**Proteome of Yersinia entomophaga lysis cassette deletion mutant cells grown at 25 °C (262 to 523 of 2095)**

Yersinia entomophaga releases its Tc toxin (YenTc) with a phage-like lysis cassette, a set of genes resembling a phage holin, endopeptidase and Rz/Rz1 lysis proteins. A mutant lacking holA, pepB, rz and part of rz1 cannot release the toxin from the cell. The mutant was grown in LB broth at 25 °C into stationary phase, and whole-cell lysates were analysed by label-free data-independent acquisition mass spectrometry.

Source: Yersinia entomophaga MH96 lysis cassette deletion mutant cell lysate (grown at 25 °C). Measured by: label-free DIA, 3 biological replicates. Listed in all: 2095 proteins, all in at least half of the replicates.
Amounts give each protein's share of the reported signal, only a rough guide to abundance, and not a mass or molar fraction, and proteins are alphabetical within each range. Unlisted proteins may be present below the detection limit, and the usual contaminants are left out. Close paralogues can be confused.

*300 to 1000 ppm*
Gene	Protein id	Description
accA	A0A3S6EZJ0	
alaS	A0A3S6F2V6	
arcA	A0A3S6F2B7	
atpH	A0A3S6F1Q1	
bamB	A0A3S6F4Z1	
bamC	A0A3S6F3M9	
bamD	A0A3S6F401	
bcp	A0A3S6F3K3	
citD	A0A3S6F4P6	
clpA	A0A3S6EW78	
cpdB	A0A3S6F291	
cysS	A0A3S6EV87	
dapA	A0A3S6F4J0	
def	A0A3S6F1B7	
deoB	A0A3S6F3C4	
deoC	A0A3S6F296	
dut	A0A3S6EZK2	
efp	A0A3S6EZE6	
ettA	A0A3S6F2E3	
fabH	A0A3S6EWH8	
fadB	A0A3S6EYV4	
fbp	A0A3S6F1W9	
frdC	A0A3S6EZD4	
gcvH	A0A3S6F057	
gcvP	A0A3S6EZR5	
gcvT	A0A3S6F1C6	
ghrA	A0A3S6EX71	
gldA	A0A3S6F2L0	
glmM	A0A3S6F3K8	
glnH	A0A3S6EWX8	
glnS	A0A3S6EX47	
glpK	A0A3S6F062	
glpQ	A0A3S6EYV6	
gmhA	A0A3S6EYJ5	
guaB	A0A3S6F3J0	
gyrA	A0A3S6F4I9	
gyrB	A0A3S6F1V6	
hisS	A0A3S6F3D3	
hldE	A0A3S6F0N3	
htpX	A0A3S6F5B9	
ihfB	A0A3S6EW95	
ileS	A0A3S6F3Y6	
ilvE	A0A3S6EYY6	
iscS	A0A3S6F3A1	
ispG	A0A3S6F3N8	
kbl	A0A3S6EZL3	
leuS	A0A3S6EX27	
lptE	A0A3S6EVU4	
luxS	A0A3S6F351	
malE	A0A3S6F0Z0	
map	A0A3S6EZX3	
metG	A0A3S6EW06	
metQ	A0A3S6EZV9	
minE	A0A3S6EXB7	
mreB	A0A3S6F0P0	
nqrA	A0A3S6F019	
nuoC	A0A3S6F445	
nusA	A0A3S6F245	
nusB	A0A3S6EUV7	
pepQ	A0A3S6EYQ8	
pgl	A0A3S6EVN6	
pheS	A0A3S6EY90	
PL78_00015	A0A3S6EUX1	
PL78_00470	A0A3S6EUZ3	
PL78_00585	A0A3S6EV09	
PL78_00690	A0A3S6EVJ8	
PL78_00760	A0A3S6EV62	
PL78_00815	A0A3S6EWB3	
PL78_01105	A0A3S6EVD1	
PL78_01155	A0A3S6EVE2	
PL78_01305	A0A3S6EVH2	
PL78_01330	A0A3S6EX56	
PL78_02110	A0A3S6EVY1	
PL78_02440	A0A3S6EWL7	
PL78_02445	A0A3S6EW40	
PL78_02545	A0A3S6EW61	
PL78_02655	A0A3S6EXW7	
PL78_02725	A0A3S6EXC8	
PL78_03065	A0A3S6EWH5	
PL78_03105	A0A3S6EWX5	
PL78_03155	A0A3S6EWY5	
PL78_04525	A0A3S6EYD7	
PL78_04550	A0A3S6EXP3	
PL78_04690	A0A3S6EXV6	
PL78_04795	A0A3S6EXN0	
PL78_04825	A0A3S6EXI3	
PL78_04980	A0A3S6EXK0	
PL78_05150	A0A3S6EY43	
PL78_05245	A0A3S6EXQ3	
PL78_05415	A0A3S6EXT2	
PL78_05575	A0A3S6EZH0	
PL78_05620	A0A3S6EY93	
PL78_05755	A0A3S6EY68	
PL78_05805	A0A3S6EY78	
PL78_05900	A0A3S6EY53	
PL78_05935	A0A3S6EY48	
PL78_06020	A0A3S6EYB8	
PL78_06165	A0A3S6EYA1	
PL78_06445	A0A3S6EYB9	
PL78_07030	A0A3S6EYN2	
PL78_07940	A0A3S6EZ66	
PL78_08325	A0A3S6EZB9	
PL78_08515	A0A3S6EZF2	
PL78_08700	A0A3S6EZJ5	
PL78_09140	A0A3S6EZV1	
PL78_09590	A0A3S6F007	
PL78_10385	A0A3S6F0X3	
PL78_10450	A0A3S6F0L9	
PL78_10700	A0A3S6F0R9	
PL78_10760	A0A3S6F1S8	
PL78_10850	A0A3S6F0U8	
PL78_11345	A0A3S6F240	
PL78_11730	A0A3S6F181	
PL78_12070	A0A3S6F1F1	
PL78_12485	A0A3S6F399	
PL78_12665	A0A3S6F208	
PL78_12790	A0A3S6F2W9	
PL78_12895	A0A3S6F211	
PL78_13295	A0A3S6F282	
PL78_13670	A0A3S6F3E2	
PL78_14320	A0A3S6F3R9	
PL78_14470	A0A3S6F3U9	
PL78_15435	A0A3S6F3B1	
PL78_15635	A0A3S6F3Q6	
PL78_15925	A0A3S6F3Q8	
PL78_15940	A0A3S6F3L7	
PL78_16840	A0A3S6F5P6	
PL78_16930	A0A3S6F464	
PL78_16985	A0A3S6F4H5	
PL78_17000	A0A3S6F5T6	
PL78_17200	A0A3S6F4Q2	
PL78_17255	A0A3S6F5Z3	
PL78_17375	A0A3S6F4F7	
PL78_17465	A0A3S6F4R6	
PL78_17515	A0A3S6F4S6	
PL78_17775	A0A3S6F517	
PL78_17805	A0A3S6F4Q4	
PL78_17860	A0A3S6F4V4	
PL78_18605	A0A3S6F552	
PL78_18615	A0A3S6F691	
PL78_18790	A0A3S6F5K5	
pntA	A0A3S6EYA0	
proQ	A0A3S6F758	
purA	A0A3S6F272	
purC	A0A3S6F3Q2	
pyrG	A0A3S6F342	
rbfA	A0A3S6F252	
recA	B6A8B5	Protein RecA
rfaD	A0A3S6EZ52	
rho	A0A3S6F0H1	
rlmL	A0A3S6EXD8	
rpe	A0A3S6F1A3	
rpmC	A0A3S6F142	
rpmE	A0A3S6F051	
rpoD	A0A3S6F097	
rpoS	A0A3S6F2X4	
rraA	A0A3S6EZ30	
sdhB	A0A3S6EWM3	
secA	A0A3S6F2V1	
secB	A0A3S6F0P9	
thrA	A0A3S6F2F9	
thrS	A0A3S6EYE9	
tolB	A0A3S6EVK0	
upp	A0A3S6F3P4	
ushA	A0A3S6EVN4	
ychF	A0A3S6EX44	
yidC	A0A3S6F2R3	
yihI	A0A3S6EZN0	
zwf	A0A3S6EXR4	

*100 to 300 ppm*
Gene	Protein id
accD	A0A3S6F4X9
acs	A0A3S6EZE5
aphA	A0A3S6F5E3
argD	A0A3S6EX25
argS	A0A3S6EX73
aroK	A0A3S6F1K2
asd	A0A3S6F1A0
atpC	A0A3S6F2T1
cpsB	A0A3S6EWU4
der	A0A3S6F3C0
dkgA	A0A3S6F0G8
fadA	A0A3S6EZ38
fre	A0A3S6EYM0
glmS	A0A3S6F1R4
glmU	A0A3S6F1T7
gpmI	A0A3S6EZ73
guaA	A0A3S6F3L5
ilvC	A0A3S6EZE9
kdsA	A0A3S6EXD0
lamB	A0A3S6F0W9
lepA	A0A3S6F3A6
lpoB	A0A3S6EWK0
lptD	A0A3S6F2E4
maeA	A0A3S6EVZ5
mgsA	A0A3S6EY06
modA	A0A3S6EW52
mpl	A0A3S6F2C8
mscL	A0A3S6F0W5
msrP	A0A3S6F0N1
murA	A0A3S6F0N2
nqrC	A0A3S6EYF8
ompR	A0A3S6F169
panC	A0A3S6F2K9
pepA	A0A3S6F3R1
PL78_00300	A0A3S6EUU0
PL78_00390	A0A3S6EVC8
PL78_00895	A0A3S6EVP2
PL78_00910	A0A3S6EV80
PL78_01180	A0A3S6EVM0
PL78_01580	A0A3S6EVU5
PL78_02325	A0A3S6EX49
PL78_02335	A0A3S6EWA0
PL78_02600	A0A3S6EWM4
PL78_02770	A0A3S6EWC9
PL78_03265	A0A3S6EY84
PL78_04990	A0A3S6EXK2
PL78_05840	A0A3S6EY36
PL78_06450	A0A3S6EYQ0
PL78_07040	A0A3S6EYQ6
PL78_07375	A0A3S6F0E0
PL78_07450	A0A3S6EYZ7
PL78_07455	A0A3S6EZ50
PL78_08145	A0A3S6EZB3
PL78_09455	A0A3S6F034
PL78_09600	A0A3S6F052
PL78_10140	A0A3S6F201
PL78_11710	A0A3S6F1M2
PL78_11785	A0A3S6F1B4
PL78_11905	A0A3S6F1K7
PL78_12220	A0A3S6F1W6
PL78_12275	A0A3S6F1J1
PL78_12425	A0A3S6F1M1
PL78_13180	A0A3S6F3N0
PL78_13665	A0A3S6F2F6
PL78_13685	A0A3S6F2N6
PL78_14370	A0A3S6F3T0
PL78_14630	A0A3S6F341
PL78_14640	A0A3S6F2V5
PL78_15455	A0A3S6F3E5
PL78_15475	A0A3S6F3J7
PL78_15935	A0A3S6F3W5
PL78_16285	A0A3S6F5C3
PL78_16440	A0A3S6F5F6
PL78_16495	A0A3S6F3U5
PL78_16565	A0A3S6F426
PL78_16580	A0A3S6F3Z4
PL78_16675	A0A3S6F4B2
PL78_16870	A0A3S6F4B0
PL78_16875	A0A3S6F4F6
PL78_16980	A0A3S6F4D0
PL78_17145	A0A3S6F4A3
PL78_18375	A0A3S6F513
PL78_18635	A0A3S6F534
PL78_18995	A0A3S6F790
proS	A0A3S6F112
pyrH	A0A3S6EZT6
rlmI	A0A3S6EXG0
rpoZ	A0A3S6EZA2
serC	A0A3S6EW85
speA	A0A3S6F1I8
topA	A0A3S6EXS0
ubiE	A0A3S6F086
zapB	A0A3S6EZ45